Homo sapiens CCNI (Cyclin-I)

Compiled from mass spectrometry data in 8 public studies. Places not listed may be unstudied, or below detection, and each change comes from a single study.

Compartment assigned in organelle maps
- cytosol (UniProt gives nucleus) — NCI-H1975 cells

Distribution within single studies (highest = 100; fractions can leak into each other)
- SK-BR-3 cells 100, HCC1569 cells 90, LCC2 cells 79, MCF7 cells 65, down to HCC70 cells 50
- BE-13 cells 100, RPMI-8402 cells 90, DND-41 cells 75, PEER cells 63, down to MHH-CALL-3 cells 31

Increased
- elesclomol with CuCl2 vs vehicle (DMSO) — human HT-1080 fibrosarcoma cells — 1.7x (n=3)
- 8 uM Bortezomib (4 h) vs untreated, proliferative cells — human IMR90 lung fibroblasts — 2x (n=4)
- 8 uM Bortezomib (4 h) vs untreated, senescent cells — human IMR90 lung fibroblasts — 2.2x (n=4)

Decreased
- gefitinib (48 h) vs untreated, both with control siRNA — human A431 epidermoid carcinoma cells — 1.4x (n=3)
- doxycycline-induced AFG3L2 E408Q vs uninduced (DMSO) — human HEK cells with inducible His-tagged AFG3L2 — 4.2x (n=5)

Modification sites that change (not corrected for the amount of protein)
- S366 phosphorylation (Q14094): 10% serum (10 min) vs untreated — human cardiac myocytes (HCM) in culture — 4.5x lower (n=4)